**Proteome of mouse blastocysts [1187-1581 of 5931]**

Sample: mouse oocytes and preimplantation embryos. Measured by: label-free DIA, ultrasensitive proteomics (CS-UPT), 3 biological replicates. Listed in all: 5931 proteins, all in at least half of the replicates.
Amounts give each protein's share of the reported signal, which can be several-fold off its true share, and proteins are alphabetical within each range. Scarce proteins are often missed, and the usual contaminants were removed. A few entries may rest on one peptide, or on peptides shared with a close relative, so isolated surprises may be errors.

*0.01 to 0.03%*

| Gene | Protein name |
| --- | --- |
| Aacs | Acetoacetyl-CoA synthetase |
| Acads | Short-chain specific acyl-CoA dehydrogenase, mitochondrial |
| Acadsb | Short/branched chain specific acyl-CoA dehydrogenase, mitochondrial |
| Acot7 | Cytosolic acyl coenzyme A thioester hydrolase |
| Acsl1 | Long-chain-fatty-acid--CoA ligase 1 |
| Actl6a | Actin-like protein 6A |
| Ada | Adenosine deaminase |
| Adh1 | Alcohol dehydrogenase 1 |
| Adprh | ADP-ribosylhydrolase ARH1 |
| Ago2 | Protein argonaute-2 |
| Ak6 | Adenylate kinase isoenzyme 6 |
| Akap1 | A-kinase anchor protein 1, mitochondrial |
| Akr1b7 | Aldo-keto reductase family 1 member B7 |
| Aldh16a1 | Aldehyde dehydrogenase family 16 member A1 |
| Amt | Aminomethyltransferase, mitochondrial |
| Anapc5 | Anaphase-promoting complex subunit 5 |
| Ankrd17 | Ankyrin repeat domain-containing protein 17 |
| Ap1g1 | AP-1 complex subunit gamma-1 |
| Ap2a2 | AP-2 complex subunit alpha-2 |
| Aqr | RNA helicase aquarius |
| Arf3/Arf1 | ADP-ribosylation factor 3 |
| Arfgap2 | ADP-ribosylation factor GTPase-activating protein 2 |
| Arl3 | ADP-ribosylation factor-like protein 3 |
| Arl8b | ADP-ribosylation factor-like protein 8B |
| Astl | Astacin-like metalloendopeptidase |
| Atad3a | ATPase family AAA domain-containing protein 3A |
| Atg16l1 | Autophagy-related protein 16-1 |
| Atg7 | Ubiquitin-like modifier-activating enzyme ATG7 |
| Atg9a | Autophagy-related protein 9A |
| Atp1b3 | Sodium/potassium-transporting ATPase subunit beta-3 |
| Atp5f1e | ATP synthase F(1) complex subunit epsilon, mitochondrial |
| Atp6v1d | V-type proton ATPase subunit D |
| Atp6v1g3 | V-type proton ATPase subunit G 3 |
| Bcap31 | B-cell receptor-associated protein 31 |
| Bdh1 | D-beta-hydroxybutyrate dehydrogenase, mitochondrial |
| Bola1 | BolA-like protein 1 |
| Btrc | F-box/WD repeat-containing protein 1A |
| Bub1b | Mitotic checkpoint serine/threonine-protein kinase BUB1 beta |
| C3 | Complement C3 |
| Cab39 | Calcium-binding protein 39 |
| Cacybp | Calcyclin-binding protein |
| Cap1 | Adenylyl cyclase-associated protein 1 |
| Capza2 | F-actin-capping protein subunit alpha-2 |
| Cars2 | Probable cysteine--tRNA ligase, mitochondrial |
| Cbx1 | Chromobox protein homolog 1 |
| Ccdc110 | Coiled-coil domain-containing protein 110 |
| Ccdc6 | Coiled-coil domain-containing protein 6 |
| Cd2bp2 | CD2 antigen cytoplasmic tail-binding protein 2 |
| Cdc37 | Hsp90 co-chaperone Cdc37 |
| Cdc42 | Cell division control protein 42 homolog |
| Cdipt | CDP-diacylglycerol--inositol 3-phosphatidyltransferase |
| Cdk11b | Cyclin-dependent kinase 11B |
| Cep76 | Centrosomal protein of 76 kDa |
| Cers2 | Ceramide synthase 2 |
| Cherp | Calcium homeostasis endoplasmic reticulum protein |
| Chmp2a | Charged multivesicular body protein 2a |
| Chp1 | Calcineurin B homologous protein 1 |
| Cip2a | Protein CIP2A |
| Ckap2 | Cytoskeleton-associated protein 2 |
| Ckmt1 | Creatine kinase U-type, mitochondrial |
| Clns1a | Methylosome subunit pICln |
| Clpp | ATP-dependent Clp protease proteolytic subunit, mitochondrial |
| Clybl | Citramalyl-CoA lyase, mitochondrial |
| Cmtr1 | Cap-specific mRNA (nucleoside-2'-O-)-methyltransferase 1 |
| Cnbp | CCHC-type zinc finger nucleic acid binding protein |
| Cnot3 | CCR4-NOT transcription complex subunit 3 |
| Copb1 | Coatomer subunit beta |
| Copg2 | Coatomer subunit gamma-2 |
| Cops2 | COP9 signalosome complex subunit 2 |
| Coro1b | Coronin-1B |
| Cox6a1 | Cytochrome c oxidase subunit 6A1, mitochondrial |
| Cpox | Oxygen-dependent coproporphyrinogen-III oxidase, mitochondrial |
| Cpsf1 | Cleavage and polyadenylation specificity factor subunit 1 |
| Crip2 | Cysteine-rich protein 2 |
| Csnk1a1 | Casein kinase I isoform alpha |
| Csnk2b | Casein kinase II subunit beta |
| Csrp1 | Cysteine and glycine-rich protein 1 |
| Cstf3 | Cleavage stimulation factor subunit 3 |
| Cth | Cystathionine gamma-lyase |
| Cul3 | Cullin-3 |
| Cwc22 | Pre-mRNA-splicing factor CWC22 homolog |
| Cyfip1 | Cytoplasmic FMR1-interacting protein 1 |
| Dab2 | Disabled homolog 2 |
| Dad1 | Dolichyl-diphosphooligosaccharide--protein glycosyltransferase subunit DAD1 |
| Dap | Death-associated protein 1 |
| Dcps | m7GpppX diphosphatase |
| Ddx24 | ATP-dependent RNA helicase DDX24 |
| Ddx56 | Probable ATP-dependent RNA helicase DDX56 |
| Dhfr | Dihydrofolate reductase |
| Dhx30 | ATP-dependent RNA helicase DHX30 |
| Dmgdh | Dimethylglycine dehydrogenase, mitochondrial |
| Dnaja2 | DnaJ homolog subfamily A member 2 |
| Dnaja4 | DnaJ homolog subfamily A member 4 |
| Dnajb1 | DnaJ homolog subfamily B member 1 |
| Dnajc11 | DnaJ homolog subfamily C member 11 |
| Dnajc2 | DnaJ homolog subfamily C member 2 |
| Dnpep | Aspartyl aminopeptidase |
| Dohh | Deoxyhypusine hydroxylase |
| Dpm1 | Dolichol-phosphate mannosyltransferase subunit 1 |
| Dpp3 | Dipeptidyl peptidase 3 |
| Ebna1bp2 | Probable rRNA-processing protein EBP2 |
| Echdc3 | Enoyl-CoA hydratase domain-containing protein 3, mitochondrial |
| Echs1 | Enoyl-CoA hydratase, mitochondrial |
| Edf1 | Endothelial differentiation-related factor 1 |
| Efl1 | Elongation factor-like GTPase 1 |
| Ehd4 | EH domain-containing protein 4 |
| Eif2b1 | Translation initiation factor eIF2B subunit alpha |
| Elmod2 | ELMO domain-containing protein 2 |
| Emc6 | ER membrane protein complex subunit 6 |
| Emc8 | ER membrane protein complex subunit 8 |
| Erp44 | Endoplasmic reticulum resident protein 44 |
| Exoc5 | Exocyst complex component 5 |
| Exosc10 | Exosome complex component 10 |
| Ezh2 | Histone-lysine N-methyltransferase EZH2 |
| F11r | Junctional adhesion molecule A |
| Fam234a | Protein FAM234A |
| Fam50a | Protein FAM50A |
| Fasn | Fatty acid synthase |
| Fbxw15 | F-box/WD repeat-containing protein 15 |
| Fdxr | NADPH:adrenodoxin oxidoreductase, mitochondrial |
| Fkbp5 | Peptidyl-prolyl cis-trans isomerase FKBP5 |
| Fkbp8 | Peptidyl-prolyl cis-trans isomerase FKBP8 |
| Flna | Filamin-A |
| Fscn1 | Fascin |
| Fsd1 | Fibronectin type III and SPRY domain-containing protein 1 |
| Gak | Cyclin-G-associated kinase |
| Ganab | Neutral alpha-glucosidase AB |
| Gatad2b | Transcriptional repressor p66-beta |
| Gdf9 | Growth/differentiation factor 9 |
| Gk5 | Glycerol kinase 5 |
| Gls | Glutaminase kidney isoform, mitochondrial |
| Gnb2 | Guanine nucleotide-binding protein G(I)/G(S)/G(T) subunit beta-2 |
| Gnl3 | Guanine nucleotide-binding protein-like 3 |
| Golga2 | Golgin subfamily A member 2 |
| Got2 | Aspartate aminotransferase, mitochondrial |
| Gpr161 | G-protein coupled receptor 161 |
| Gstt2 | Glutathione S-transferase theta-2 |
| Havcr1 | Hepatitis A virus cellular receptor 1 homolog |
| Hibadh | 3-hydroxyisobutyrate dehydrogenase, mitochondrial |
| Hnrnpdl | Heterogeneous nuclear ribonucleoprotein D-like |
| Hsd17b12 | Very-long-chain 3-oxoacyl-CoA reductase |
| Hsd17b8 | (3R)-3-hydroxyacyl-CoA dehydrogenase |
| Hspa4l | Heat shock 70 kDa protein 4L |
| Htra2 | Serine protease HTRA2, mitochondrial |
| Ide | Insulin-degrading enzyme |
| Ilf3 | Interleukin enhancer-binding factor 3 |
| Ipo4 | Importin-4 |
| Iqgap2 | Ras GTPase-activating-like protein IQGAP2 |
| Ist1 | IST1 homolog |
| Itgb1 | Integrin beta-1 |
| Ivd | Isovaleryl-CoA dehydrogenase, mitochondrial |
| Jpt2 | Jupiter microtubule associated homolog 2 |
| Kdm6a | Lysine-specific demethylase 6A |
| Kif20a | Kinesin-like protein KIF20A |
| Kif2a | Kinesin-like protein KIF2A |
| Kpna1 | Importin subunit alpha-5 |
| Kpna3 | Importin subunit alpha-4 |
| Kpna4 | Importin subunit alpha-3 |
| Kpna6 | Importin subunit alpha-7 |
| Ktn1 | Kinectin |
| L1td1 | LINE-1 type transposase domain-containing protein 1 |
| Lactb2 | Endoribonuclease LACTB2 |
| Las1l | Ribosomal biogenesis protein LAS1L |
| Llgl1 | Lethal(2) giant larvae protein homolog 1 |
| Llgl2 | LLGL scribble cell polarity complex component 2 |
| Lman1 | Protein ERGIC-53 |
| Lrrc40 | Leucine-rich repeat-containing protein 40 |
| Lsr | Lipolysis-stimulated lipoprotein receptor |
| Macf1 | Microtubule-actin cross-linking factor 1, isoforms 1/2/3/4 |
| Mad2l1 | Mitotic spindle assembly checkpoint protein MAD2A |
| Map2k4 | Dual specificity mitogen-activated protein kinase kinase 4 |
| Mapk3 | Mitogen-activated protein kinase 3 |
| Mapre2 | Microtubule-associated protein RP/EB family member 2 |
| Mat2b | Methionine adenosyltransferase 2 subunit beta |
| Metap1 | Methionine aminopeptidase 1 |
| Mfn1 | Mitofusin-1 |
| Mlec | Malectin |
| Morf4l2 | Mortality factor 4-like protein 2 |
| Mpst | 3-mercaptopyruvate sulfurtransferase |
| Mrpl11 | Large ribosomal subunit protein uL11m |
| Mrpl21 | Large ribosomal subunit protein bL21m |
| Mrpl43 | Large ribosomal subunit protein mL43 |
| Mrpl45 | Large ribosomal subunit protein mL45 |
| Mrpl58 | Large ribosomal subunit protein mL62 |
| Mrps34 | Small ribosomal subunit protein mS34 |
| Mrps5 | Small ribosomal subunit protein uS5m |
| Mta2 | Metastasis-associated protein MTA2 |
| Mta3 | Metastasis-associated protein MTA3 |
| Mtch1 | Mitochondrial carrier homolog 1 |
| Mtmr7 | Phosphatidylinositol-3-phosphate phosphatase MTMR7 |
| Myh11 | Myosin-11 |
| Nacc1 | Nucleus accumbens-associated protein 1 |
| Nampt | Nicotinamide phosphoribosyltransferase |
| Nans | N-acetylneuraminate-9-phosphate synthase |
| Ndufa9 | NADH dehydrogenase [ubiquinone] 1 alpha subcomplex subunit 9, mitochondrial |
| Ndufs2 | NADH dehydrogenase [ubiquinone] iron-sulfur protein 2, mitochondrial |
| Ndufv1 | NADH dehydrogenase [ubiquinone] flavoprotein 1, mitochondrial |
| Necap1 | Adaptin ear-binding coat-associated protein 1 |
| Nherf1 | Na(+)/H(+) exchange regulatory cofactor NHE-RF1 |
| Nlrp4b | NACHT, LRR and PYD domains-containing protein 4B |
| Noc4l | Nucleolar complex protein 4 homolog |
| Nol11 | Nucleolar protein 11 |
| Nomo1 | BOS complex subunit NOMO1 |
| Nop10 | H/ACA ribonucleoprotein complex subunit 3 |
| Npepps | Puromycin-sensitive aminopeptidase |
| Npl | N-acetylneuraminate lyase |
| Nploc4 | Nuclear protein localization protein 4 homolog |
| Nr2c1 | Nuclear receptor subfamily 2 group C member 1 |
| Nras | GTPase NRas |
| Nsun5 | 28S rRNA (cytosine-C(5))-methyltransferase |
| Nudcd2 | NudC domain-containing protein 2 |
| Nup107 | Nuclear pore complex protein Nup107 |
| Nup133 | Nuclear pore complex protein Nup133 |
| Nup43 | Nucleoporin Nup43 |
| Nup88 | Nuclear pore complex protein Nup88 |
| Oxsr1 | Serine/threonine-protein kinase OSR1 |
| Pabpn1 | Polyadenylate-binding protein 2 |
| Pafah1b2 | Platelet-activating factor acetylhydrolase IB subunit alpha2 |
| Pcbd1 | Pterin-4-alpha-carbinolamine dehydratase |
| Pcca | Propionyl-CoA carboxylase alpha chain, mitochondrial |
| Pdia5 | Protein disulfide-isomerase A5 |
| Pdlim1 | PDZ and LIM domain protein 1 |
| Pdxdc1 | Pyridoxal-dependent decarboxylase domain-containing protein 1 |
| Pdxk | Pyridoxal kinase |
| Pes1 | Pescadillo homolog |
| Pfdn2 | Prefoldin subunit 2 |
| Pgm1 | Phosphoglucomutase-1 |
| Pgm2l1 | Glucose 1,6-bisphosphate synthase |
| Pgm3 | Phosphoacetylglucosamine mutase |
| Pgrmc1 | Membrane-associated progesterone receptor component 1 |
| Pgrmc2 | Membrane-associated progesterone receptor component 2 |
| Phf14 | PHD finger protein 14 |
| Pik3r4 | Phosphoinositide 3-kinase regulatory subunit 4 |
| Pin1 | Peptidyl-prolyl cis-trans isomerase NIMA-interacting 1 |
| Pip4k2c | Phosphatidylinositol 5-phosphate 4-kinase type-2 gamma |
| Pitpna | Phosphatidylinositol transfer protein alpha isoform |
| Pla2g15 | Lysosomal phospholipase A and acyltransferase |
| Plcb3 | 1-phosphatidylinositol 4,5-bisphosphate phosphodiesterase beta-3 |
| Pld1 | Phospholipase D1 |
| Plk1 | Serine/threonine-protein kinase PLK1 |
| Plrg1 | Pleiotropic regulator 1 |
| Pmm1 | Phosphomannomutase 1 |
| Pmm2 | Phosphomannomutase 2 |
| Pmpca | Mitochondrial-processing peptidase subunit alpha |
| Polr2d | DNA-directed RNA polymerase II subunit RPB4 |
| Por | NADPH--cytochrome P450 reductase |
| Ppif | Peptidyl-prolyl cis-trans isomerase F, mitochondrial |
| Ppm1g | Protein phosphatase 1G |
| Ppox | Protoporphyrinogen oxidase |
| Ppp2ca | Serine/threonine-protein phosphatase 2A catalytic subunit alpha isoform |
| Ppp6c | Serine/threonine-protein phosphatase 6 catalytic subunit |
| Pqbp1 | Polyglutamine-binding protein 1 |
| Prep | Prolyl endopeptidase |
| Prkar1b | cAMP-dependent protein kinase type I-beta regulatory subunit |
| Prmt1 | Protein arginine N-methyltransferase 1 |
| Prpf3 | U4/U6 small nuclear ribonucleoprotein Prp3 |
| Prpf31 | U4/U6 small nuclear ribonucleoprotein Prp31 |
| Prps1 | Ribose-phosphate pyrophosphokinase 1 |
| Psmc5 | 26S proteasome regulatory subunit 8 |
| Psmd10 | 26S proteasome non-ATPase regulatory subunit 10 |
| Psmg1 | Proteasome assembly chaperone 1 |
| Pspc1 | Paraspeckle component 1 |
| Ptbp2 | Polypyrimidine tract-binding protein 2 |
| Ptges3 | Prostaglandin E synthase 3 |
| Ptpn11 | Tyrosine-protein phosphatase non-receptor type 11 |
| Ptpn2 | Tyrosine-protein phosphatase non-receptor type 2 |
| Ptpn6 | Tyrosine-protein phosphatase non-receptor type 6 |
| Pum1 | Pumilio homolog 1 |
| Pwp1 | Periodic tryptophan protein 1 homolog |
| Pwp2 | Periodic tryptophan protein 2 homolog |
| Pym1 | Partner of Y14 and mago |
| Rab1b | Ras-related protein Rab-1B |
| Rab21 | Ras-related protein Rab-21 |
| Rab2a | Ras-related protein Rab-2A |
| Rab8a | Ras-related protein Rab-8A |
| Rab9a | Ras-related protein Rab-9A |
| Rabggta | Geranylgeranyl transferase type-2 subunit alpha |
| Rad23b | UV excision repair protein RAD23 homolog B |
| Rae1 | mRNA export factor |
| Rala | Ras-related protein Ral-A |
| Rbbp7 | Histone-binding protein RBBP7 |
| Rbm12 | RNA-binding protein 12 |
| Rbm25 | RNA-binding protein 25 |
| Rbm27 | RNA-binding protein 27 |
| Rbm28 | RNA-binding protein 28 |
| Rbm39 | RNA-binding protein 39 |
| Rbm42 | RNA-binding protein 42 |
| Rbm47 | RNA-binding protein 47 |
| Rbm8a | RNA-binding protein 8A |
| Renbp | N-acylglucosamine 2-epimerase |
| Rfc3 | Replication factor C subunit 3 |
| Rfc4 | Replication factor C subunit 4 |
| Rhpn2 | Rhophilin-2 |
| Rnaseh2c | Ribonuclease H2 subunit C |
| Rnf185 | E3 ubiquitin-protein ligase RNF185 |
| Rnmt | mRNA cap guanine-N(7) methyltransferase |
| Rpa1 | Replication protein A 70 kDa DNA-binding subunit |
| Rpap3 | RNA polymerase II-associated protein 3 |
| Rpf2 | Ribosome production factor 2 homolog |
| Rpl37a | Large ribosomal subunit protein eL43 |
| Rprd1b | Regulation of nuclear pre-mRNA domain-containing protein 1B |
| Rrp1 | Ribosomal RNA processing protein 1 homolog A |
| Rrs1 | Ribosome biogenesis regulatory protein homolog |
| Rsl24d1 | Probable ribosome biogenesis protein RLP24 |
| RTRAF | RNA transcription, translation and transport factor protein |
| Sacm1l | Phosphatidylinositol-3-phosphatase SAC1 |
| Samhd1 | Deoxynucleoside triphosphate triphosphohydrolase SAMHD1 |
| Sap18 | Histone deacetylase complex subunit SAP18 |
| Satb1 | DNA-binding protein SATB1 |
| Scamp3 | Secretory carrier-associated membrane protein 3 |
| Sdad1 | Protein SDA1 homolog |
| Sde2 | Splicing regulator SDE2 |
| Sec22b | Vesicle-trafficking protein SEC22b |
| Sema4b | Semaphorin-4B |
| Sephs1 | Selenide, water dikinase 1 |
| Septin2 | Septin-2 |
| Sf3b6 | Splicing factor 3B subunit 6 |
| Sgpl1 | Sphingosine-1-phosphate lyase 1 |
| Sgpp1 | Sphingosine-1-phosphate phosphatase 1 |
| Sh3gl1 | Endophilin-A2 |
| Sin3a | Paired amphipathic helix protein Sin3a |
| Slc12a9 | Solute carrier family 12 member 9 |
| Slc25a10 | Mitochondrial dicarboxylate carrier |
| Slc25a15 | Mitochondrial ornithine transporter 1 |
| Slc2a3 | Solute carrier family 2, facilitated glucose transporter member 3 |
| Slc6a8 | Sodium- and chloride-dependent creatine transporter 1 |
| Smarcd2 | SWI/SNF-related matrix-associated actin-dependent regulator of chromatin subfamily D member 2 |
| Smu1 | WD40 repeat-containing protein SMU1 |
| Snrpb2 | U2 small nuclear ribonucleoprotein B'' |
| Snrpe | Small nuclear ribonucleoprotein E |
| Snx1 | Sorting nexin-1 |
| Sp110 | Sp110 nuclear body protein |
| Spag9 | C-Jun-amino-terminal kinase-interacting protein 4 |
| Spcs2 | Signal peptidase complex subunit 2 |
| Srrm1 | Serine/arginine repetitive matrix protein 1 |
| Ssr4 | Translocon-associated protein subunit delta |
| Stat3 | Signal transducer and activator of transcription 3 |
| Steap3 | Metalloreductase STEAP3 |
| Stk24 | Serine/threonine-protein kinase 24 |
| Sub1 | Activated RNA polymerase II transcriptional coactivator p15 |
| Supt4h1a/Supt4h1b | Transcription elongation factor SPT4-A |
| Sympk | Symplekin |
| Synj1 | Synaptojanin-1 |
| Tbc1d17 | TBC1 domain family member 17 |
| Tecr | Very-long-chain enoyl-CoA reductase |
| Tes | Testin |
| Tex10 | Testis-expressed protein 10 |
| Tfrc | Transferrin receptor protein 1 |
| Timd2 | T-cell immunoglobulin and mucin domain-containing protein 2 |
| Timm23 | Mitochondrial import inner membrane translocase subunit Tim23 |
| Tjp2 | Tight junction protein 2 |
| Tm9sf2 | Transmembrane 9 superfamily member 2 |
| Tmed5 | Transmembrane emp24 domain-containing protein 5 |
| Tmem254 | Transmembrane protein 254 |
| Tmx2 | Thioredoxin-related transmembrane protein 2 |
| Tonsl | Tonsoku-like protein |
| Tox4 | TOX high mobility group box family member 4 |
| Tprn | Taperin |
| Tra2a | Transformer-2 protein homolog alpha |
| Tra2b | Transformer-2 protein homolog beta |
| Trappc3 | Trafficking protein particle complex subunit 3 |
| Trip13 | Pachytene checkpoint protein 2 homolog |
| Tuba4a | Tubulin alpha-4A chain |
| Tubb1 | Tubulin beta-1 chain |
| Tubg2 | Tubulin gamma-2 chain |
| Txn | Thioredoxin |
| Txndc17 | Thioredoxin domain-containing protein 17 |
| Txndc5 | Thioredoxin domain-containing protein 5 |
| Tyms | Thymidylate synthase |
| Uap1 | UDP-N-acetylhexosamine pyrophosphorylase |
| Uba3 | NEDD8-activating enzyme E1 catalytic subunit |
| Ube2g1 | Ubiquitin-conjugating enzyme E2 G1 |
| Ube2k | Ubiquitin-conjugating enzyme E2 K |
| Ube2z | Ubiquitin-conjugating enzyme E2 Z |
| Ubfd1 | Ubiquitin domain-containing protein UBFD1 |
| Ubl4a | Ubiquitin-like protein 4A |
| Ufd1 | Ubiquitin recognition factor in ER-associated degradation protein 1 |
| Unc45a | Protein unc-45 homolog A |
| Usp19 | Ubiquitin carboxyl-terminal hydrolase 19 |
| Usp39 | Ubiquitin carboxyl-terminal hydrolase 39 |
| Vbp1 | Prefoldin subunit 3 |
| Vma22 | Vacuolar ATPase assembly protein VMA22 |
| Wasf2 | Actin-binding protein WASF2 |
| Wasl | Actin nucleation-promoting factor WASL |
| Wdr26 | WD repeat-containing protein 26 |
| Wdtc1 | WD and tetratricopeptide repeats protein 1 |
| Xpo5 | Exportin-5 |
| Xrcc1 | DNA repair protein XRCC1 |
| Yap1 | Transcriptional coactivator YAP1 |
| Yars2 | Tyrosine--tRNA ligase, mitochondrial |
| Zc3h11a | Zinc finger CCCH domain-containing protein 11A |
| Zmiz1 | Zinc finger MIZ domain-containing protein 1 |
| Znf706 | Zinc finger protein 706 |
| Zpr1 | Zinc finger protein ZPR1 |
| Zwilch | Protein zwilch homolog |